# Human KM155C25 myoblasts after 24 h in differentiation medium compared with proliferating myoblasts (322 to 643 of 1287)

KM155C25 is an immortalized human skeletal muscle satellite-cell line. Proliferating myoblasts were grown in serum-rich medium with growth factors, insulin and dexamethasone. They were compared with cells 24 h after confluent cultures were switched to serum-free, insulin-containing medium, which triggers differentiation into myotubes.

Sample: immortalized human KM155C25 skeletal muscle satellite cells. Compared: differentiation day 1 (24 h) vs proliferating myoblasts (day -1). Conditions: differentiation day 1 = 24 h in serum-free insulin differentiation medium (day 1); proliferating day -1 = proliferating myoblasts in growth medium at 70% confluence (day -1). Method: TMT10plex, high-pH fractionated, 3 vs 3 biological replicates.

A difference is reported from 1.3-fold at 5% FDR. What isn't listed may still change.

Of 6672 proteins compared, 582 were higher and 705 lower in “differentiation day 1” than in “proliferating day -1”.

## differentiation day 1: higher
Gene name	Protein	Factor	Same direction in	q
SIRT2	NAD-dependent protein deacetylase sirtuin-2	1.6-fold	3/3	0.0001
ARMCX3	Armadillo repeat-containing X-linked protein 3	1.6-fold	3/3	7e-05
NUCKS1	Nuclear ubiquitous casein and cyclin-dependent kinase substrate 1	1.6-fold	3/3	0.0002
COQ8A	Atypical kinase COQ8A, mitochondrial	1.6-fold	3/3	0.0003
LAMB2	Laminin subunit beta-2	1.5-fold	3/3	8e-05
LHPP	Phospholysine phosphohistidine inorganic pyrophosphate phosphatase	1.5-fold	3/3	0.002
THSD1	Thrombospondin type-1 domain-containing protein 1	1.5-fold	3/3	0.002
APP	Amyloid-beta precursor protein	1.5-fold	3/3	9e-05
REEP6	Receptor expression-enhancing protein 6	1.5-fold	3/3	0.0006
SLC1A3	Excitatory amino acid transporter 1	1.5-fold	3/3	0.0003
ARMC9	LisH domain-containing protein ARMC9	1.5-fold	3/3	9e-05
GLB1	Beta-galactosidase	1.5-fold	3/3	9e-05
AK3	GTP:AMP phosphotransferase AK3, mitochondrial	1.5-fold	3/3	9e-05
CCDC141	Coiled-coil domain-containing protein 141	1.5-fold	3/3	0.001
ARL6IP5	PRA1 family protein 3	1.5-fold	3/3	0.0003
SEPTIN5	Septin-5	1.5-fold	3/3	0.0001
NEURL2	Neuralized-like protein 2	1.5-fold	3/3	0.0002
CTSB	Cathepsin B	1.5-fold	3/3	8e-05
HDAC5	Histone deacetylase 5	1.5-fold	3/3	0.02
GSTT1	Glutathione S-transferase theta-1	1.5-fold	3/3	0.005
OPA3	Optic atrophy 3 protein	1.5-fold	3/3	0.002
ENO3	Beta-enolase	1.5-fold	3/3	0.0004
NEMP1	Nuclear envelope integral membrane protein 1	1.5-fold	3/3	9e-05
IDH2	Isocitrate dehydrogenase [NADP], mitochondrial	1.5-fold	3/3	0.0001
AKR1B1	Aldo-keto reductase family 1 member B1	1.5-fold	3/3	0.0001
AASS	Alpha-aminoadipic semialdehyde synthase, mitochondrial	1.5-fold	3/3	0.0001
DAG1	Dystroglycan 1	1.5-fold	3/3	0.0001
FZD6	Frizzled-6	1.5-fold	3/3	0.0002
ZNF776	Zinc finger protein 776	1.5-fold	3/3	0.0002
PHLDB2	Pleckstrin homology-like domain family B member 2	1.5-fold	3/3	0.0001
GPC4	Glypican-4	1.5-fold	3/3	0.0002
NCAM1	Neural cell adhesion molecule 1	1.5-fold	3/3	0.0001
ALDH6A1	Methylmalonate-semialdehyde/malonate-semialdehyde dehydrogenase [acylating], mitochondrial	1.5-fold	3/3	0.0001
VWA5A	von Willebrand factor A domain-containing protein 5A	1.5-fold	3/3	0.03
HDGFL3	Hepatoma-derived growth factor-related protein 3	1.5-fold	3/3	0.0001
ETFDH	Electron transfer flavoprotein-ubiquinone oxidoreductase, mitochondrial	1.5-fold	3/3	0.0001
ARK2N	Protein ARK2N	1.5-fold	3/3	0.0004
DPP7	Dipeptidyl peptidase 2	1.5-fold	3/3	0.0001
FAM162A	Protein FAM162A	1.5-fold	3/3	0.0001
LGALS3BP	Galectin-3-binding protein	1.5-fold	3/3	0.0003
PARS2	Probable proline--tRNA ligase, mitochondrial	1.5-fold	3/3	0.0006
ZC3HC1	Zinc finger C3HC-type protein 1	1.5-fold	3/3	0.0001
AIFM1	Apoptosis-inducing factor 1, mitochondrial	1.5-fold	3/3	0.0001
CDH13	Cadherin-13	1.5-fold	3/3	0.0002
ATP1B3	Sodium/potassium-transporting ATPase subunit beta-3	1.5-fold	3/3	0.0003
GAA	Lysosomal alpha-glucosidase	1.5-fold	3/3	0.0002
RBMXL1	RNA binding motif protein, X-linked-like-1	1.5-fold	3/3	0.0002
HMGN3	High mobility group nucleosome-binding domain-containing protein 3	1.5-fold	3/3	0.0007
SPARC	SPARC	1.5-fold	3/3	0.0001
HNRNPH2	Heterogeneous nuclear ribonucleoprotein H2	1.5-fold	3/3	0.0003
COL3A1	Collagen alpha-1(III) chain	1.5-fold	3/3	0.0003
SPRY2	Protein sprouty homolog 2	1.5-fold	3/3	0.007
CHRNA1	Acetylcholine receptor subunit alpha	1.5-fold	3/3	0.0001
ABLIM2	Actin-binding LIM protein 2	1.5-fold	3/3	0.0005
GGT5	Glutathione hydrolase 5 proenzyme	1.5-fold	3/3	0.0001
GAB1	GRB2-associated-binding protein 1	1.5-fold	3/3	0.0001
DBT	Lipoamide acyltransferase component of branched-chain alpha-keto acid dehydrogenase complex, mitochondrial	1.5-fold	3/3	0.0002
KHDRBS3	KH domain-containing, RNA-binding, signal transduction-associated protein 3	1.5-fold	3/3	0.0001
TRIM72	Tripartite motif-containing protein 72	1.5-fold	3/3	0.0001
DNAJB6	DnaJ homolog subfamily B member 6	1.5-fold	3/3	0.0002
LAMP2	Lysosome-associated membrane glycoprotein 2	1.5-fold	3/3	0.0001
LDB3	LIM domain-binding protein 3	1.5-fold	3/3	0.0008
PLXNB1	Plexin-B1	1.5-fold	3/3	0.0006
TOM1	Target of Myb1 membrane trafficking protein	1.5-fold	3/3	0.0002
ARPP21	cAMP-regulated phosphoprotein 21	1.5-fold	3/3	0.0005
DES	Desmin	1.5-fold	3/3	0.0001
SYNPO2	Synaptopodin-2	1.5-fold	3/3	0.0001
CYBRD1	Plasma membrane ascorbate-dependent reductase CYBRD1	1.5-fold	3/3	0.0002
HS1BP3	HCLS1-binding protein 3	1.5-fold	3/3	0.0002
DNASE2	Deoxyribonuclease-2-alpha	1.5-fold	3/3	0.0001
SACS	Sacsin	1.5-fold	3/3	0.0001
HTRA3	Serine protease HTRA3	1.5-fold	3/3	0.0001
CYRIB	CYFIP-related Rac1 interactor B	1.5-fold	3/3	0.0001
CPS1	Carbamoyl-phosphate synthase [ammonia], mitochondrial	1.5-fold	3/3	0.002
TERF1	Telomeric repeat-binding factor 1	1.4-fold	3/3	0.0001
H1-4	Histone H1.4	1.4-fold	3/3	0.0009
EPDR1	Mammalian ependymin-related protein 1	1.4-fold	3/3	0.0001
CAP2	Adenylyl cyclase-associated protein 2	1.4-fold	3/3	0.0002
MCCC1	Methylcrotonoyl-CoA carboxylase subunit alpha, mitochondrial	1.4-fold	3/3	0.0007
MACROH2A2	Core histone macro-H2A.2	1.4-fold	3/3	0.0003
ALDH3A2	Aldehyde dehydrogenase family 3 member A2	1.4-fold	3/3	0.0001
CKB	Creatine kinase B-type	1.4-fold	3/3	0.0009
KLHL40	Kelch-like protein 40	1.4-fold	3/3	0.006
EEF2K	Eukaryotic elongation factor 2 kinase	1.4-fold	3/3	0.0001
SDR39U1	Epimerase family protein SDR39U1	1.4-fold	3/3	0.0001
HEXA	Beta-hexosaminidase subunit alpha	1.4-fold	3/3	0.0001
TCEAL3	Transcription elongation factor A protein-like 3	1.4-fold	3/3	0.0001
SNX13	Sorting nexin-13	1.4-fold	3/3	0.005
NADK2	NAD kinase 2, mitochondrial	1.4-fold	3/3	0.0001
HEXB	Beta-hexosaminidase subunit beta	1.4-fold	3/3	0.0001
ZBTB40	Zinc finger and BTB domain-containing protein 40	1.4-fold	3/3	0.0001
CHRNG	Acetylcholine receptor subunit gamma	1.4-fold	2/2	0.001
BCL7A	B-cell CLL/lymphoma 7 protein family member A	1.4-fold	3/3	0.0001
CFL2	Cofilin-2	1.4-fold	3/3	0.0002
HLA-B	HLA class I histocompatibility antigen, B alpha chain	1.4-fold	3/3	0.0001
SRF	Serum response factor	1.4-fold	3/3	0.003
TPCN1	Two pore channel protein 1	1.4-fold	3/3	0.0002
TSC22D1	TSC22 domain family protein 1	1.4-fold	3/3	0.0001
NIPSNAP2	Protein NipSnap homolog 2	1.4-fold	3/3	0.0001
MTFR1L	Mitochondrial fission regulator 1-like	1.4-fold	3/3	0.0002
FUNDC2	FUN14 domain-containing protein 2	1.4-fold	3/3	0.0003
VDAC3	Non-selective voltage-gated ion channel VDAC3	1.4-fold	3/3	0.0001
BCL3	B-cell lymphoma 3 protein	1.4-fold	3/3	0.0003
ALPK3	Alpha-protein kinase 3	1.4-fold	3/3	0.0002
CST3	Cystatin-C	1.4-fold	3/3	0.0002
AKR1C3	Aldo-keto reductase family 1 member C3	1.4-fold	3/3	0.002
GM2A	Ganglioside GM2 activator	1.4-fold	3/3	0.0002
BCKDHA	2-oxoisovalerate dehydrogenase subunit alpha, mitochondrial	1.4-fold	3/3	0.0001
ARRB1	Beta-arrestin-1	1.4-fold	3/3	0.0003
SLC4A2	Anion exchange protein 2	1.4-fold	3/3	0.0001
DNTTIP1	Deoxynucleotidyltransferase terminal-interacting protein 1	1.4-fold	3/3	0.0002
PGM2L1	Glucose 1,6-bisphosphate synthase	1.4-fold	3/3	0.0002
HDHD5	Haloacid dehalogenase-like hydrolase domain-containing 5	1.4-fold	3/3	0.0002
JAM3	Junctional adhesion molecule C	1.4-fold	3/3	0.0002
STON2	Stonin-2	1.4-fold	3/3	0.0002
CASP9	Caspase-9	1.4-fold	3/3	0.0002
ACSL1	Long-chain-fatty-acid--CoA ligase 1	1.4-fold	3/3	0.0002
MCU	Calcium uniporter protein, mitochondrial	1.4-fold	3/3	0.0002
FBXL20	F-box/LRR-repeat protein 20	1.4-fold	3/3	0.0002
GATD3B	Glutamine amidotransferase-like class 1 domain-containing protein 3B, mitochondrial (Keio novel protein-I) (KNP-I) (Protein GT335) (Protein HES1)	1.4-fold	3/3	0.0002
IDUA	Alpha-L-iduronidase	1.4-fold	3/3	0.0002
PRPF38B	Pre-mRNA-splicing factor 38B	1.4-fold	3/3	0.0002
MIB2	E3 ubiquitin-protein ligase MIB2	1.4-fold	3/3	0.004
ARSK	Arylsulfatase K	1.4-fold	3/3	0.0002
ATP1A1	Sodium/potassium-transporting ATPase subunit alpha-1	1.4-fold	3/3	0.0002
FLNC	Filamin-C	1.4-fold	3/3	0.0002
HSPB3	Heat shock protein beta-3	1.4-fold	3/3	0.0004
COA7	Cytochrome c oxidase assembly factor 7	1.4-fold	3/3	0.0002
ALKBH4	Alpha-ketoglutarate-dependent dioxygenase alkB homolog 4	1.4-fold	2/2	0.02
HLA-A	HLA class I histocompatibility antigen, A alpha chain	1.4-fold	3/3	0.0002
C1orf21	Uncharacterized protein C1orf21	1.4-fold	3/3	0.0002
AHI1	Jouberin	1.4-fold	3/3	0.003
NAGLU	Alpha-N-acetylglucosaminidase	1.4-fold	3/3	0.0004
HDGF	Hepatoma-derived growth factor	1.4-fold	3/3	0.0002
NUDT14	Uridine diphosphate glucose pyrophosphatase NUDT14	1.4-fold	3/3	0.001
ADAMTS5	A disintegrin and metalloproteinase with thrombospondin motifs 5	1.4-fold	3/3	0.002
ABCC4	ATP-binding cassette sub-family C member 4	1.4-fold	3/3	0.0002
HMGB2	High mobility group protein B2	1.4-fold	3/3	0.0004
PCCA	Propionyl-CoA carboxylase alpha chain, mitochondrial	1.4-fold	3/3	0.0002
HEXIM1	Protein HEXIM1	1.4-fold	3/3	0.0002
PCMTD2	Protein-L-isoaspartate O-methyltransferase domain-containing protein 2	1.4-fold	3/3	0.0006
RERE	Arginine-glutamic acid dipeptide repeats protein	1.4-fold	3/3	0.0002
KIF13B	Kinesin-like protein KIF13B	1.4-fold	3/3	0.0002
DTNA	Dystrobrevin alpha	1.4-fold	3/3	0.01
ITPR2	Inositol 1,4,5-trisphosphate-gated calcium channel ITPR2	1.4-fold	3/3	0.0002
AK4	Adenylate kinase 4, mitochondrial	1.4-fold	3/3	0.0002
RBL2	Retinoblastoma-like protein 2	1.4-fold	2/2	0.001
BCL2L13	Bcl-2-like protein 13	1.4-fold	3/3	0.0002
CKM	Creatine kinase M-type	1.4-fold	3/3	0.002
H1-10	Histone H1.10	1.4-fold	3/3	0.0002
ZNF592	Zinc finger protein 592	1.4-fold	3/3	0.02
SLC25A25	Mitochondrial adenyl nucleotide antiporter SLC25A25	1.4-fold	3/3	0.0004
HSDL1	Inactive hydroxysteroid dehydrogenase-like protein 1	1.4-fold	3/3	0.0002
TLN2	Talin-2	1.4-fold	3/3	0.0002
TXLNB	Beta-taxilin	1.4-fold	3/3	0.0002
PCCB	Propionyl-CoA carboxylase beta chain, mitochondrial	1.4-fold	3/3	0.0002
PLA2G4C	Cytosolic phospholipase A2 gamma	1.4-fold	3/3	0.0006
TMEM70	Transmembrane protein 70, mitochondrial	1.4-fold	3/3	0.0005
CLCN7	H(+)/Cl(-) exchange transporter 7	1.4-fold	3/3	0.0006
MACROD1	ADP-ribose glycohydrolase MACROD1	1.4-fold	3/3	0.0002
ATP5IF1	ATPase inhibitor, mitochondrial	1.4-fold	3/3	0.0006

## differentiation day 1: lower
Gene name	Name	Factor	Same direction in	q
CHST3	Carbohydrate sulfotransferase 3	1.7-fold	3/3	0.0003
CHAF1B	Chromatin assembly factor 1 subunit B	1.7-fold	3/3	0.0001
CIT	Citron Rho-interacting kinase	1.7-fold	3/3	0.0002
ENG	Endoglin	1.7-fold	3/3	4e-05
CHAF1A	Chromatin assembly factor 1 subunit A	1.7-fold	3/3	4e-05
ECE1	Endothelin-converting enzyme 1	1.7-fold	3/3	4e-05
CUEDC2	CUE domain-containing protein 2	1.7-fold	2/2	0.0002
CD274	Programmed cell death 1 ligand 1	1.7-fold	2/2	0.0008
TSR3	18S rRNA aminocarboxypropyltransferase	1.7-fold	3/3	0.0001
CENPH	Centromere protein H	1.7-fold	3/3	7e-05
GLT8D1	Glycosyltransferase 8 domain-containing protein 1	1.7-fold	3/3	4e-05
ANTXR1	Anthrax toxin receptor 1	1.7-fold	3/3	0.0004
NIPA2	Magnesium transporter NIPA2	1.7-fold	3/3	0.0003
MGLL	Monoglyceride lipase	1.7-fold	3/3	0.0001
ARHGAP29	Rho GTPase-activating protein 29	1.7-fold	3/3	5e-05
MKLN1	Muskelin	1.7-fold	3/3	0.0004
SAR1A	Small COPII coat GTPase SAR1A	1.7-fold	3/3	0.0003
SIPA1L3	Signal-induced proliferation-associated 1-like protein 3	1.7-fold	3/3	0.0001
TSPAN4	Tetraspanin-4	1.7-fold	3/3	0.0002
FAT1	Protocadherin Fat 1	1.7-fold	3/3	5e-05
NDC80	Kinetochore protein NDC80 homolog	1.7-fold	3/3	8e-05
PODXL	Podocalyxin	1.7-fold	3/3	5e-05
DUT	Deoxyuridine 5'-triphosphate nucleotidohydrolase, mitochondrial	1.7-fold	3/3	0.0001
AXL	Tyrosine-protein kinase receptor UFO	1.7-fold	2/2	0.0002
GINS4	DNA replication complex GINS protein SLD5	1.7-fold	3/3	0.0002
LAMC1	Laminin subunit gamma-1	1.7-fold	3/3	5e-05
TMCO3	Transmembrane and coiled-coil domain-containing protein 3	1.7-fold	3/3	5e-05
FANCD2	Fanconi anemia group D2 protein	1.7-fold	3/3	0.02
PUS7L	Pseudouridylate synthase PUS7L	1.7-fold	2/2	0.002
FNDC3B	Fibronectin type III domain-containing protein 3B	1.7-fold	3/3	5e-05
FAM83D	Protein FAM83D	1.7-fold	2/2	0.0002
CIP2A	Protein CIP2A	1.7-fold	3/3	5e-05
CDC123	Translation initiation factor eIF2 assembly protein	1.7-fold	3/3	9e-05
BUB1B	Mitotic checkpoint serine/threonine-protein kinase BUB1 beta	1.7-fold	3/3	5e-05
CALCOCO2	Calcium-binding and coiled-coil domain-containing protein 2	1.7-fold	3/3	5e-05
PSMB10	Proteasome subunit beta type-10	1.7-fold	3/3	8e-05
ATAD2	ATPase family AAA domain-containing protein 2	1.7-fold	3/3	0.0006
OGFOD1	Prolyl 3-hydroxylase OGFOD1	1.7-fold	3/3	6e-05
TERT	Telomerase reverse transcriptase	1.7-fold	3/3	7e-05
GFPT2	Glutamine--fructose-6-phosphate aminotransferase [isomerizing] 2	1.7-fold	3/3	6e-05
GABARAPL2	Gamma-aminobutyric acid receptor-associated protein-like 2	1.7-fold	3/3	0.0001
ADAM19	Disintegrin and metalloproteinase domain-containing protein 19	1.6-fold	3/3	0.001
FAM177A1	Protein FAM177A1	1.6-fold	3/3	5e-05
CCDC80	Coiled-coil domain-containing protein 80	1.6-fold	2/2	0.0002
NCAPG2	Condensin-2 complex subunit G2	1.6-fold	3/3	9e-05
KIF23	Kinesin-like protein KIF23	1.6-fold	3/3	0.0001
GALNT5	Polypeptide N-acetylgalactosaminyltransferase 5	1.6-fold	3/3	6e-05
ZNHIT6	Box C/D snoRNA protein 1	1.6-fold	3/3	0.001
MLPH	Melanophilin	1.6-fold	3/3	7e-05
PRIM2	DNA primase large subunit	1.6-fold	3/3	7e-05
CBSL	Cystathionine beta-synthase-like protein (EC 4.2.1.22) (Beta-thionase) (Serine sulfhydrase)	1.6-fold	3/3	0.0002
NOG	Noggin	1.6-fold	3/3	0.0002
GNE	Bifunctional UDP-N-acetylglucosamine 2-epimerase/N-acetylmannosamine kinase	1.6-fold	3/3	6e-05
MAP1B	Microtubule-associated protein 1B	1.6-fold	3/3	7e-05
NDEL1	Nuclear distribution protein nudE-like 1	1.6-fold	3/3	0.0005
SRPK1	SRSF protein kinase 1	1.6-fold	3/3	9e-05
NCAPG	Condensin complex subunit 3	1.6-fold	3/3	7e-05
TXLNA	Alpha-taxilin	1.6-fold	3/3	7e-05
PRKAR1B	cAMP-dependent protein kinase type I-beta regulatory subunit	1.6-fold	2/2	0.0003
KIF15	Kinesin-like protein KIF15	1.6-fold	3/3	0.0001
ATP13A3	Polyamine-transporting ATPase 13A3	1.6-fold	3/3	0.0001
CHST14	Carbohydrate sulfotransferase 14	1.6-fold	3/3	7e-05
FBLN1	Fibulin-1	1.6-fold	3/3	0.001
PYROXD1	Pyridine nucleotide-disulfide oxidoreductase domain-containing protein 1	1.6-fold	3/3	0.0005
GALNT1	Polypeptide N-acetylgalactosaminyltransferase 1	1.6-fold	3/3	7e-05
RIOX2	Ribosomal oxygenase 2	1.6-fold	3/3	0.0001
CDK17	Cyclin-dependent kinase 17	1.6-fold	3/3	7e-05
SUZ12	Polycomb protein SUZ12	1.6-fold	3/3	0.001
FOSL2	Fos-related antigen 2	1.6-fold	3/3	0.0001
NUDCD3	NudC domain-containing protein 3	1.6-fold	3/3	7e-05
RPL36A	Large ribosomal subunit protein eL42	1.6-fold	3/3	0.003
SMC4	Structural maintenance of chromosomes protein 4	1.6-fold	3/3	8e-05
ADGRE5	Adhesion G protein-coupled receptor E5	1.6-fold	3/3	8e-05
LDLR	Low-density lipoprotein receptor	1.6-fold	3/3	0.0002
SSNA1	Microtubule nucleation factor SSNA1	1.6-fold	3/3	8e-05
RBM3	RNA-binding protein 3	1.6-fold	3/3	0.001
PAM	Peptidyl-glycine alpha-amidating monooxygenase	1.6-fold	3/3	8e-05
PAPSS2	Bifunctional 3'-phosphoadenosine 5'-phosphosulfate synthase 2	1.6-fold	3/3	0.0001
TMEM214	Transmembrane protein 214	1.6-fold	3/3	8e-05
SLC35B2	Adenosine 3'-phospho 5'-phosphosulfate transporter 1	1.6-fold	3/3	7e-05
BRCA1	Breast cancer type 1 susceptibility protein	1.6-fold	3/3	0.01
GOLM1	Golgi membrane protein 1	1.6-fold	3/3	8e-05
FADS1	Acyl-CoA (8-3)-desaturase	1.6-fold	3/3	0.0002
RPL37A	Large ribosomal subunit protein eL43	1.6-fold	3/3	0.0004
MAP7D3	MAP7 domain-containing protein 3	1.6-fold	3/3	0.0003
MAP3K6	Mitogen-activated protein kinase kinase kinase 6	1.6-fold	3/3	8e-05
TGOLN2	Trans-Golgi network integral membrane protein 2	1.6-fold	3/3	0.0001
MAP1LC3B2	Microtubule-associated protein 1 light chain 3 beta 2	1.6-fold	3/3	0.0003
RPL38	Large ribosomal subunit protein eL38	1.6-fold	3/3	0.0005
TGFB1I1	Transforming growth factor beta-1-induced transcript 1 protein	1.6-fold	3/3	8e-05
FAR1	Fatty acyl-CoA reductase 1	1.6-fold	3/3	0.0001
TTC4	Tetratricopeptide repeat protein 4	1.5-fold	3/3	8e-05
RPS16	Small ribosomal subunit protein uS9	1.5-fold	3/3	0.001
RPL4	Large ribosomal subunit protein uL4	1.5-fold	3/3	0.0004
ARHGAP18	Rho GTPase-activating protein 18	1.5-fold	3/3	8e-05
MGAT2	Alpha-1,6-mannosyl-glycoprotein 2-beta-N-acetylglucosaminyltransferase	1.5-fold	3/3	8e-05
SNAPC3	snRNA-activating protein complex subunit 3	1.5-fold	2/2	0.0009
DDX21	Nucleolar RNA helicase 2	1.5-fold	3/3	8e-05
NUF2	Kinetochore protein Nuf2	1.5-fold	3/3	0.0001
UBXN8	UBX domain-containing protein 8	1.5-fold	3/3	8e-05
VCAN	Versican core protein	1.5-fold	3/3	9e-05
SEC23B	Protein transport protein Sec23B	1.5-fold	3/3	0.0002
OLFML3	Olfactomedin-like protein 3	1.5-fold	3/3	8e-05
APOL2	Apolipoprotein L2	1.5-fold	3/3	8e-05
EXTL2	Exostosin-like 2	1.5-fold	3/3	0.0001
CFAP97	Cilia- and flagella-associated protein 97	1.5-fold	3/3	0.0008
UBAP2	Ubiquitin-associated protein 2	1.5-fold	3/3	9e-05
COL5A1	Collagen alpha-1(V) chain	1.5-fold	3/3	0.0002
NCAPH2	Condensin-2 complex subunit H2	1.5-fold	3/3	8e-05
IQGAP3	Ras GTPase-activating-like protein IQGAP3	1.5-fold	3/3	0.0002
SH3BP4	SH3 domain-binding protein 4	1.5-fold	3/3	9e-05
PROCR	Endothelial protein C receptor	1.5-fold	3/3	0.004
MAGED1	Melanoma-associated antigen D1	1.5-fold	3/3	9e-05
TRIM32	E3 ubiquitin-protein ligase TRIM32	1.5-fold	3/3	9e-05
TMF1	TATA element modulatory factor	1.5-fold	3/3	9e-05
ANKRD52	Serine/threonine-protein phosphatase 6 regulatory ankyrin repeat subunit C	1.5-fold	3/3	8e-05
CRACR2A	EF-hand calcium-binding domain-containing protein 4B	1.5-fold	3/3	9e-05
PMM1	Phosphomannomutase 1	1.5-fold	3/3	0.0001
UCK2	Uridine-cytidine kinase 2	1.5-fold	3/3	0.0003
BLM	RecQ-like DNA helicase BLM	1.5-fold	3/3	0.001
RPL35	Large ribosomal subunit protein uL29	1.5-fold	3/3	0.0006
SMC2	Structural maintenance of chromosomes protein 2	1.5-fold	3/3	9e-05
RPL10	Large ribosomal subunit protein uL16	1.5-fold	3/3	0.001
RPL13	Large ribosomal subunit protein eL13	1.5-fold	3/3	0.0004
SELENOK	Selenoprotein K	1.5-fold	3/3	0.0003
CRYBG1	Beta/gamma crystallin domain-containing protein 1	1.5-fold	3/3	0.0001
CDK1	Cyclin-dependent kinase 1	1.5-fold	3/3	0.0001
FBN1	Fibrillin-1	1.5-fold	3/3	0.0001
BTBD2	BTB/POZ domain-containing protein 2	1.5-fold	3/3	0.0001
EIF1AD	Probable RNA-binding protein EIF1AD	1.5-fold	3/3	0.0001
LARP4	La-related protein 4	1.5-fold	3/3	0.0001
RPS15	Small ribosomal subunit protein uS19	1.5-fold	3/3	0.0005
RPS17	Small ribosomal subunit protein eS17	1.5-fold	3/3	0.001
ARFRP1	ADP-ribosylation factor-related protein 1	1.5-fold	3/3	0.0001
MID1IP1	Mid1-interacting protein 1	1.5-fold	3/3	0.0003
CKS2	Cyclin-dependent kinases regulatory subunit 2	1.5-fold	3/3	0.0003
PAAT	ATPase PAAT	1.5-fold	3/3	0.0002
PHLDA1	Pleckstrin homology-like domain family A member 1	1.5-fold	3/3	0.003
PARP4	Protein mono-ADP-ribosyltransferase PARP4	1.5-fold	3/3	0.0001
STAU1	Double-stranded RNA-binding protein Staufen homolog 1	1.5-fold	3/3	0.0001
PROSER2	Proline and serine-rich protein 2	1.5-fold	3/3	0.0002
ZNF185	Zinc finger protein 185	1.5-fold	3/3	0.0005
RBMS1	RNA-binding motif, single-stranded-interacting protein 1	1.5-fold	3/3	0.0002
BCL2L1	Bcl-2-like protein 1	1.5-fold	3/3	0.0002
KEAP1	Kelch-like ECH-associated protein 1	1.5-fold	3/3	0.0001
ASNS	Asparagine synthetase [glutamine-hydrolyzing]	1.5-fold	3/3	0.0001
MCM4	DNA replication licensing factor MCM4	1.5-fold	3/3	0.0001
NCAPD3	Condensin-2 complex subunit D3	1.5-fold	2/2	0.0004
RPS19	Small ribosomal subunit protein eS19	1.5-fold	3/3	0.001
HAUS4	HAUS augmin-like complex subunit 4	1.5-fold	3/3	0.0005
CEP290	Centrosomal protein of 290 kDa	1.5-fold	3/3	0.0001
PNMA1	Paraneoplastic antigen Ma1	1.5-fold	3/3	0.004
PID1	PTB-containing, cubilin and LRP1-interacting protein	1.5-fold	3/3	0.0004
GLT8D2	Glycosyltransferase 8 domain-containing protein 2	1.5-fold	2/2	0.0004
APOBEC3B	DNA dC->dU-editing enzyme APOBEC-3B	1.5-fold	3/3	0.0007
CFAP36	Cilia- and flagella-associated protein 36	1.5-fold	3/3	0.0001
SDHAF2	Succinate dehydrogenase assembly factor 2, mitochondrial	1.5-fold	3/3	0.0001
NPAT	Protein NPAT	1.5-fold	3/3	0.0001
B4GALT7	Beta-1,4-galactosyltransferase 7	1.5-fold	3/3	0.0001
CDC45	Cell division control protein 45 homolog	1.5-fold	2/2	0.0004
NOTCH2	Neurogenic locus notch homolog protein 2	1.5-fold	3/3	0.0001